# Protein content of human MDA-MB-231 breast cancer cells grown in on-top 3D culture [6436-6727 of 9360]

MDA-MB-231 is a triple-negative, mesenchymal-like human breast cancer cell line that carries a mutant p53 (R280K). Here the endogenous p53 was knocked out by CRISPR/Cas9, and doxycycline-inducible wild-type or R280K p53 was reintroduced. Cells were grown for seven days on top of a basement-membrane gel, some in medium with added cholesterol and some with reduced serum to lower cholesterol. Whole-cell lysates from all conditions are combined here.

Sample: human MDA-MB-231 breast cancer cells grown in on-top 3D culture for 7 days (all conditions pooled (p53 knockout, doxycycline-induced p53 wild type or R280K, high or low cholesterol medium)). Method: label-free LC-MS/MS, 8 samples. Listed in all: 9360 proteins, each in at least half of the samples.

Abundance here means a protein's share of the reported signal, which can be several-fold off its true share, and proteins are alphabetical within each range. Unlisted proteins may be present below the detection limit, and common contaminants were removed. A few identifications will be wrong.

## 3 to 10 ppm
- ABHD5
- ABRAXAS1
- ACTR1B
- ADGRL2
- AFF1
- AFMID
- AGAP1
- AGGF1
- AIRIM
- ALDH1A3
- ALKBH4
- ALKBH8
- ANKIB1
- ANKRD52
- AP5Z1
- APC
- APCDD1L
- APLF
- ARMC9
- ARSA
- ASB1
- ATP2B3
- ATP8B1
- BANP
- BCL9
- BIRC5
- BLZF1
- BMI1
- BMP4
- BMPR2
- BTBD9
- C18orf32
- C5orf22
- C5orf24
- C9orf78
- CADPS2
- CALHM2
- CAPN15
- CASP10
- CCDC14
- CCDC82
- CCDC91
- CCNA2
- CCNC
- CCNDBP1
- CCNL1
- CCP110
- CDK11A
- CENPQ
- CEP76
- CES2
- CHD6
- CLEC16A
- CMIP
- CMKLR1
- CNOT6L
- CPM
- CRBN
- CREB3L2
- CRTC1
- CTC1
- CTDSPL
- CTU2
- CYB5R2
- DDR1
- DENND11
- DNAJC30
- DNMT3A
- DPYSL5
- DTL
- DTNBP1
- DTWD2
- DYNC2I2
- EDRF1
- ELL2
- EML1
- EPHX2
- ESPL1
- ESRP1
- EXOSC7
- EXPH5
- F13A1
- FADD
- FAM200C
- FAM83G
- FBXO21
- FBXO6
- FBXW9
- FCHSD2
- FHIP1B
- FLCN
- FLYWCH1
- FOXO1
- FRAS1
- FSTL1
- FZR1
- GABPB1
- GATAD1
- GGNBP2
- GPR68
- GRAMD4
- GSKIP
- GSTCD
- GTF2IRD1
- HERPUD2
- HEXD
- HJURP
- HLA-DMA
- HUS1
- HYCC1
- ICE2
- IFT20
- IFT70A
- IL10RB
- IL17RA
- INTS15
- IRAK2
- ISYNA1
- ITPKA
- KIF3B
- KLHL21
- L3HYPDH
- L3MBTL2
- LAMTOR5
- LCP1
- LDB1
- LGALS9
- LRP1B
- LYSMD2
- MAFF
- MAGI3
- MAP3K1
- MAP4K3
- MAPK8
- MAPK8IP3
- MAPKBP1
- MBD1
- MBD4
- MED9
- METAP1D
- METTL9
- MGLL
- MID1
- MIF4GD
- MON1B
- MPP2
- MRPL32
- MT-ND1
- MTARC2
- MTIF3
- NARF
- NBEA
- NCBP2AS2
- NCOA2
- NDUFAF6
- NEURL4
- NKIRAS2
- NPRL3
- NQO1
- NUCKS1
- NUDT6
- NUFIP1
- NUP210
- OFD1
- OLFML2A
- P3H4
- PARP16
- PBX2
- PCGF2
- PDSS1
- PHF20L1
- PHYKPL
- PIGB
- PIGG
- PIGN
- PIK3CD
- PISD
- PLEKHA1
- PLEKHA3
- PLEKHG3
- PLEKHM2
- PLEKHO2
- PLSCR4
- POGK
- POLR3G
- PPP2R5B
- PRKAB2
- PRKAR1B
- PRKCQ
- PRR14
- PRR3
- PTAR1
- PTPN3
- PXMP4
- R3HCC1
- R3HDM1
- RANBP10
- RBBP8
- RBFA
- RBL2
- RC3H1
- RDH10
- REEP6
- REL
- RETREG2
- RGCC
- RGPD1
- RIC8B
- RILP
- RIT1
- RNF167
- RSAD1
- RTTN
- SDHAF3
- SEMA4C
- SEMA4D
- SEPTIN3
- SGMS2
- SGPP2
- SHPK
- SIKE1
- SLBP
- SLC19A2
- SLC20A2
- SLC25A25
- SLC25A28
- SLC25A29
- SLC35B1
- SLC5A3
- SLC7A6OS
- SMCR8
- SMPDL3B
- SNX21
- SNX30
- SOS2
- SP2
- SSNA1
- STARD10
- STARD9
- STAT5B
- STYX
- SUV39H2
- TADA3
- TAF3
- TANGO6
- TATDN2
- TEAD1
- TFE3
- THEMIS2
- TLCD1
- TLCD4
- TMCO4
- TMEM147
- TMEM231
- TMEM248
- TMEM35B
- TMEM87B
- TOPORS
- TPK1
- TRAF7
- TRAPPC5
- TRIM13
- TRIM44
- TRNAU1AP
- TTC5
- TTYH3
- TUFT1
- TWNK
- ULBP3
- UPF3A
- UPRT
- VMA22
- VTI1A
- WASHC2A
- WDCP
- WDR41
- WDR91
- WDSUB1
- WWTR1
- YPEL5
- YY2
- ZBTB16
- ZBTB8OS
- ZC2HC1A
- ZCCHC3
- ZNF131
- ZNF280C
- ZNF511
- ZNF721
- ZNF768
- ZNF830
- ZWINT